== MSMEG_3513, Enhanced intracellular survival protein in Mycolicibacterium smegmatis ==

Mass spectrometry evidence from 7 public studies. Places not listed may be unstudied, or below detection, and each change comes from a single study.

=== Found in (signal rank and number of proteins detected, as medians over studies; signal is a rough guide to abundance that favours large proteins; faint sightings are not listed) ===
  cultured cells: no. 680 of 3100 (6 studies, 140 to 2200)

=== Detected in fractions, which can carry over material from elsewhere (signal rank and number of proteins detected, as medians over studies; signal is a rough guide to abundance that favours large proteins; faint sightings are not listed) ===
  cultured cells, soluble fraction: no. 400 of 1600 (1 study)
  cultured cells, ribosomes: no. 590 of 3100 (1 study)

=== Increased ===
  zinc-limited vs zinc-replete medium — Mycolicibacterium smegmatis mc2155 wild-type cultures — quantified only in WT zinc-limited (n=3)